# Col8a2 (Collagen alpha-2(VIII) chain) in Mus musculus [P25318]

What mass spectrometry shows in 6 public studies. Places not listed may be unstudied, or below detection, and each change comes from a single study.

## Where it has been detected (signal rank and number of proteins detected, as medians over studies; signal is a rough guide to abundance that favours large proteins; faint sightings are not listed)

- tendon — #490 of 2300 (1 study)
- cornea — #450 of 880 (1 study)
- cornea (Mus musculus with Homo sapiens) — #440 of 830 (1 study)
- soleus muscle — #2200 of 4800 (1 study)
- embryonic fibroblasts — #4800 of 8800 (1 study)

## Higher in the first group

- spared nerve injury vs sham, 10 days after surgery [L3-5 dorsal root ganglia of 4-week-old male mice]: 1.5-fold (n=6)

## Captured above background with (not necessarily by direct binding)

- LysoTag lysosome IP vs mock IP, VPS35 D620N [anti-HA pull-downs from immortalized mouse embryonic fibroblasts]: quantified only in D620N lysosome IP (n=6)
- LysoTag lysosome IP vs mock IP [anti-HA pull-downs from homozygous VPS35 D620N knock-in mouse embryonic fibroblasts]: quantified only in DMSO lysosome IP (n=6)